## BP1766 (Exported protein) in Bordetella pertussis

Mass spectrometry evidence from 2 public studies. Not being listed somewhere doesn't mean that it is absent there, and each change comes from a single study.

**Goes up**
50 mM MgSO4 modulating conditions vs non-modulating conditions, in wild type — Bordetella pertussis Tohama I cells grown in Stainer-Scholte medium — 1.8x (n=5)

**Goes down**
hfq deletion vs wild type, both in iron-replete medium — Bordetella pertussis Tohama I cultured in Steiner-Scholte medium — quantified only in WT iron-replete (n=4)
hfq deletion vs wild type, both in iron-depleted medium — Bordetella pertussis Tohama I cultured in Steiner-Scholte medium — quantified only in WT iron-depleted (n=4)